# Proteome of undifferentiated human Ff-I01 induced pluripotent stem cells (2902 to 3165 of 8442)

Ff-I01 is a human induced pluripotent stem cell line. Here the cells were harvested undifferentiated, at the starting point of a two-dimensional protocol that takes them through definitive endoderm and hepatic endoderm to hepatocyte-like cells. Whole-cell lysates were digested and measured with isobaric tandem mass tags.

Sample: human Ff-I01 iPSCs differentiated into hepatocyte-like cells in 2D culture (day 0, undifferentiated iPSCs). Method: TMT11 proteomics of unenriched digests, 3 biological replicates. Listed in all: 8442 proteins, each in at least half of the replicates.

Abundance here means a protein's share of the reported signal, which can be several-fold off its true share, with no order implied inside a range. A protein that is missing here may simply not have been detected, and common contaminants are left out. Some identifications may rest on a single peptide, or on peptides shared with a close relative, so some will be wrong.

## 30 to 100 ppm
gene,name
ABAT,"4-aminobutyrate aminotransferase, mitochondrial"
ACP2,Lysosomal acid phosphatase
AFM,Afamin
ALAS1,"5-aminolevulinate synthase, non-specific, mitochondrial"
AMPD2,AMP deaminase 2
ANAPC5,Anaphase-promoting complex subunit 5
ANPEP,Aminopeptidase N
AP2S1,AP-2 complex subunit sigma
ARHGAP17,Rho GTPase-activating protein 17
ARL8A,ADP-ribosylation factor-like protein 8A
ARMC9,LisH domain-containing protein ARMC9
ARMCX1,Armadillo repeat-containing X-linked protein 1
ASCC1,Activating signal cointegrator 1 complex subunit 1
ATG16L1,Autophagy-related protein 16-1
ATP6V1G1,V-type proton ATPase subunit G 1
BABAM2,BRISC and BRCA1-A complex member 2
BIN1,Myc box-dependent-interacting protein 1
BLM,Bloom syndrome protein
BOD1,Biorientation of chromosomes in cell division protein 1
BUD13,BUD13 homolog
C1D,Nuclear nucleic acid-binding protein C1D
C3orf17,Uncharacterized protein C3orf17
CAPG,Macrophage-capping protein
CAST,Calpastatin
CCDC86,Coiled-coil domain-containing protein 86
CCNK,Cyclin-K
CCS,Copper chaperone for superoxide dismutase
CD276,CD276 antigen
CD81,Tetraspanin
CDH1,Cadherin-1
CDK2,Cyclin-dependent kinase 2
CDK9,Cyclin-dependent kinase 9
CELF2,CUGBP Elav-like family member 2
CEP43,Centrosomal protein 43
CHD2,Chromodomain-helicase-DNA-binding protein 2
CLYBL,"Citramalyl-CoA lyase, mitochondrial"
COG1,Conserved oligomeric Golgi complex subunit 1
COG2,Conserved oligomeric Golgi complex subunit 2
COG3,Conserved oligomeric Golgi complex subunit 3
COG6,Conserved oligomeric Golgi complex subunit 6
COL18A1,Collagen alpha-1(XVIII) chain
COL6A1,Collagen alpha-1(VI) chain
COMMD9,COMM domain-containing protein 9
COPS8,COP9 signalosome complex subunit 8
COQ8B,"Atypical kinase COQ8B, mitochondrial"
COX7A2L,"Cytochrome c oxidase subunit 7A2-like, mitochondrial"
CTSV,Cathepsin L2
DCAKD,Dephospho-CoA kinase domain-containing protein
DCXR,L-xylulose reductase
DGLUCY,"D-glutamate cyclase, mitochondrial"
DHX33,ATP-dependent RNA helicase DHX33
DIMT1,Dimethyladenosine transferase
DNAAF10,Dynein axonemal assembly factor 10
DNAJC19,Mitochondrial import inner membrane translocase subunit TIM14
DNMBP,Dynamin-binding protein
DNPEP,Aspartyl aminopeptidase
DNPH1,2-deoxynucleoside 5-phosphate N-hydrolase 1
DOCK1,Dedicator of cytokinesis protein 1
DRAP1,Dr1-associated corepressor
DUSP3,Dual specificity protein phosphatase 3
DYNLL1,"Dynein light chain 1, cytoplasmic"
ECE1,Endothelin-converting enzyme 1
EIF1AD,Probable RNA-binding protein EIF1AD
EIF2B5,Translation initiation factor eIF-2B subunit epsilon
EIF2D,Eukaryotic translation initiation factor 2D
ELP3,Elongator complex protein 3
ERLIN1,Erlin-1
ETFDH,"Electron transfer flavoprotein-ubiquinone oxidoreductase, mitochondrial"
ETHE1,"Persulfide dioxygenase ETHE1, mitochondrial"
FADS1,Acyl-CoA (8-3)-desaturase
FAM114A2,Protein FAM114A2
FKBP15,FK506-binding protein 15
FKBP2,Peptidyl-prolyl cis-trans isomerase FKBP2
FRAS1,Extracellular matrix organizing protein FRAS1
FREM2,FRAS1-related extracellular matrix protein 2
GALM,Galactose mutarotase
GATC,"Glutamyl-tRNA(Gln) amidotransferase subunit C, mitochondrial"
GBA1,Lysosomal acid glucosylceramidase
GMPPA,Mannose-1-phosphate guanylyltransferase regulatory subunit alpha
GMPPB,Mannose-1-phosphate guanylyltransferase catalytic subunit beta
GNA11,Guanine nucleotide-binding protein subunit alpha-11
GNPAT,Dihydroxyacetone phosphate acyltransferase
GOLIM4,Golgi integral membrane protein 4
GRN,Progranulin
GSK3B,Glycogen synthase kinase-3 beta
GTF2F1,General transcription factor IIF subunit 1
HAUS6,HAUS augmin-like complex subunit 6
HGH1,Protein HGH1 homolog
HIKESHI,Protein Hikeshi
HMGN1,Non-histone chromosomal protein HMG-14
HN1L,Hematological and neurological expressed 1-like protein
HOMER1,Homer protein homolog 1
HOOK3,Protein Hook homolog 3
HSPA4L,Heat shock 70 kDa protein 4L
INTS4,Integrator complex subunit 4
INTS6,Integrator complex subunit 6
IPO8,Importin-8
IRF2BP1,Interferon regulatory factor 2-binding protein 1
ITGB5,Integrin beta-5
ITPK1,Inositol-tetrakisphosphate 1-kinase
JMJD1C,Probable JmjC domain-containing histone demethylation protein 2C
KIF1B,Kinesin-like protein KIF1B
KIF23,Kinesin-like protein KIF23
L2HGDH,"L-2-hydroxyglutarate dehydrogenase, mitochondrial"
LAMA5,Laminin subunit alpha-5
LGMN,Legumain
LIN28B,Protein lin-28 homolog B
LLGL2,Lethal(2) giant larvae protein homolog 2
LRRFIP2,Leucine-rich repeat flightless-interacting protein 2
LRSAM1,E3 ubiquitin-protein ligase LRSAM1
LRWD1,Leucine-rich repeat and WD repeat-containing protein 1
LSM1,U6 snRNA-associated Sm-like protein LSm1
LSM3,U6 snRNA-associated Sm-like protein LSm3
LYN,Tyrosine-protein kinase Lyn
MAP2K4,Dual specificity mitogen-activated protein kinase kinase 4
MAP2K7,Dual specificity mitogen-activated protein kinase kinase 7
MAP7,Ensconsin
MCM3AP,Germinal-center associated nuclear protein
MED1,Mediator of RNA polymerase II transcription subunit 1
MED15,Mediator of RNA polymerase II transcription subunit 15
MED20,Mediator of RNA polymerase II transcription subunit 20
MED29,Mediator of RNA polymerase II transcription subunit 29
MED4,Mediator of RNA polymerase II transcription subunit 4
METTL26,Methyltransferase-like 26
MGME1,Mitochondrial genome maintenance exonuclease 1
MGMT,Methylated-DNA--protein-cysteine methyltransferase
MORC2,ATPase MORC2
MPHOSPH6,M-phase phosphoprotein 6
MRPL10,Large ribosomal subunit protein uL10m
MRPL2,Large ribosomal subunit protein uL2m
MRPL20,Large ribosomal subunit protein bL20m
MRPL21,Large ribosomal subunit protein bL21m
MRPL32,Large ribosomal subunit protein bL32m
MRPL35,Large ribosomal subunit protein bL35m
MRPL40,"39S ribosomal protein L40, mitochondrial"
MRPL53,Large ribosomal subunit protein mL53
MRPS25,Small ribosomal subunit protein mS25
NADK2,"NAD kinase 2, mitochondrial"
NAGLU,Alpha-N-acetylglucosaminidase
NARS2,Asparaginyl-tRNA synthetase
NCOR1,Nuclear receptor corepressor 1
NDUFAF3,NADH dehydrogenase [ubiquinone] 1 alpha subcomplex assembly factor 3
NDUFS4,"NADH dehydrogenase [ubiquinone] iron-sulfur protein 4, mitochondrial"
NENF,Neudesin
NFXL1,NF-X1-type zinc finger protein NFXL1
NGDN,Neuroguidin
NHP2,H/ACA ribonucleoprotein complex subunit 2
NIP7,60S ribosome subunit biogenesis protein NIP7 homolog
NME3,Nucleoside diphosphate kinase 3
NMRAL1,NmrA-like family domain-containing protein 1
NOB1,RNA-binding protein NOB1
NOC3L,Nucleolar complex protein 3 homolog
NQO2,Ribosyldihydronicotinamide dehydrogenase [quinone]
NUDT16L1,Tudor-interacting repair regulator protein
NUP35,Nucleoporin NUP35
ORC2,Origin recognition complex subunit 2
OSBPL8,Oxysterol-binding protein-related protein 8
OSTF1,Osteoclast-stimulating factor 1
PALD1,Paladin
PANK2,"Pantothenate kinase 2, mitochondrial"
PARVA,Alpha-parvin
PAXBP1,PAX3- and PAX7-binding protein 1
PCYT1A,Choline-phosphate cytidylyltransferase A
PDE5A,"cGMP-specific 3,5-cyclic phosphodiesterase"
PDXK,Pyridoxal kinase
PEX1,Peroxisomal ATPase PEX1
PHLDB2,Pleckstrin homology-like domain family B member 2
PIP4K2C,Phosphatidylinositol 5-phosphate 4-kinase type-2 gamma
PKP2,Plakophilin-2
POFUT2,GDP-fucose protein O-fucosyltransferase 2
POLR3B,DNA-directed RNA polymerase III subunit RPC2
POLR3C,DNA-directed RNA polymerase III subunit RPC3
POMP,Proteasome maturation protein
POP1,Ribonucleases P/MRP protein subunit POP1
POU2F1,"POU domain, class 2, transcription factor 1"
PPAN,Suppressor of SWI4 1 homolog
PPFIBP2,Liprin-beta-2
PPIL2,RING-type E3 ubiquitin-protein ligase PPIL2
PPOX,Protoporphyrinogen oxidase
PPP1R10,Serine/threonine-protein phosphatase 1 regulatory subunit 10
PRKD2,Serine/threonine-protein kinase D2
PROM1,Prominin-1
PSME3IP1,PSME3-interacting protein
PSMG2,Proteasome assembly chaperone 2
PTRH2,"Peptidyl-tRNA hydrolase 2, mitochondrial"
QTRT2,Queuine tRNA-ribosyltransferase accessory subunit 2
RAB34,Ras-related protein Rab-34
RAB35,Ras-related protein Rab-35
RABGGTA,Geranylgeranyl transferase type-2 subunit alpha
RABGGTB,Geranylgeranyl transferase type-2 subunit beta
RAF1,RAF proto-oncogene serine/threonine-protein kinase
RAMAC,RNA guanine-N7 methyltransferase activating subunit
RAP1A,Ras-related protein Rap-1A
RBFOX2,RNA binding protein fox-1 homolog 2
RBM3,RNA-binding protein 3
RBM33,RNA-binding protein 33
RBM47,RNA-binding protein 47
RBX1,E3 ubiquitin-protein ligase RBX1
RDH13,Retinol dehydrogenase 13
RECQL5,ATP-dependent DNA helicase Q5
RELCH,RAB11-binding protein RELCH
RGPD3,RanBP2-like and GRIP domain-containing protein 3
RHOT1,Mitochondrial Rho GTPase 1
RHOT2,Mitochondrial Rho GTPase 2
RINT1,RAD50-interacting protein 1
RNASEH2C,Ribonuclease H2 subunit C
RPAP1,RNA polymerase II-associated protein 1
RRM2B,Ribonucleoside-diphosphate reductase subunit M2 B
SAMD4B,Protein Smaug homolog 2
SARDH,"Sarcosine dehydrogenase, mitochondrial"
SBNO1,Protein strawberry notch homolog 1
SCARB2,Lysosome membrane protein 2
SDAD1,Protein SDA1 homolog
SEC22B,Vesicle-trafficking protein SEC22b
SERPINB1,Leukocyte elastase inhibitor
SERPINB6,Serpin B6
SETD2,Histone-lysine N-methyltransferase SETD2
SH3BGRL3,SH3 domain-binding glutamic acid-rich-like protein 3
SINHCAF,SIN3-HDAC complex-associated factor
SKA2,Spindle and kinetochore-associated protein 2
SMPDL3B,Acid sphingomyelinase-like phosphodiesterase 3b
SNCA,Alpha-synuclein
SORT1,Sortilin
SPAG5,Sperm-associated antigen 5
SPECC1,Cytospin-B
SPIN1,Spindlin-1
SQSTM1,Sequestosome-1
SS18,Protein SSXT
SSR4,Translocon-associated protein subunit delta
SSU72,RNA polymerase II subunit A C-terminal domain phosphatase SSU72
STT3A,Dolichyl-diphosphooligosaccharide--protein glycosyltransferase subunit STT3A
STT3B,Dolichyl-diphosphooligosaccharide--protein glycosyltransferase subunit STT3B
SUDS3,Sin3 histone deacetylase corepressor complex component SDS3
SUMO3,Small ubiquitin-related modifier 3
SUOX,"Sulfite oxidase, mitochondrial"
SUZ12,Polycomb protein SUZ12
TAF4,Transcription initiation factor TFIID subunit 4
TAF7,Transcription initiation factor TFIID subunit 7
TASOR,Protein TASOR
TBC1D9B,TBC1 domain family member 9B
TCAF1,TRPM8 channel-associated factor 1
TFB1M,"Dimethyladenosine transferase 1, mitochondrial"
THOC7,THO complex subunit 7
TIMM10,Mitochondrial import inner membrane translocase subunit Tim10
TLK1,Serine/threonine-protein kinase tousled-like 1
TMTC3,Protein O-mannosyl-transferase TMTC3
TOE1,Target of EGR1 protein 1
TRAPPC11,Trafficking protein particle complex subunit 11
TRAPPC12,Trafficking protein particle complex subunit 12
TRAPPC6A,Trafficking protein particle complex subunit 6A
TRIM32,E3 ubiquitin-protein ligase TRIM32
TTK,Dual specificity protein kinase TTK
TUBB4A,Tubulin beta-4A chain
UBE2H,Ubiquitin-conjugating enzyme E2 H
UQCRH,"Cytochrome b-c1 complex subunit 6, mitochondrial"
UTP11,Probable U3 small nucleolar RNA-associated protein 11
VCAN,Versican core protein
VCPIP1,Deubiquitinating protein VCPIP1
VWA8,von Willebrand factor A domain-containing protein 8
WDR74,WD repeat-containing protein 74
YTHDC2,3'-5' RNA helicase YTHDC2
ZC3H13,Zinc finger CCCH domain-containing protein 13
ZFPL1,Zinc finger protein-like 1
ZNF318,Zinc finger protein 318